== Elongation factor 1-beta (XELAEV_18044959mg), Xenopus laevis ==

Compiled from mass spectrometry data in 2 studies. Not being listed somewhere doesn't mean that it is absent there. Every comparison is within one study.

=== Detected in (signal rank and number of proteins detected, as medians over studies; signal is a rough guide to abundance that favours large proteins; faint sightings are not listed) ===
oocytes  no. 120 of 5100 (1 study)
D11 blastomere  no. 170 of 430 (1 study)

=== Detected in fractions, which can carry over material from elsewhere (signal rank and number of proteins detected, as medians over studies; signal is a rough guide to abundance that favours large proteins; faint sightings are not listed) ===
D11 blastomere, aspirated subcellular portion  no. 85 of 1200 (1 study)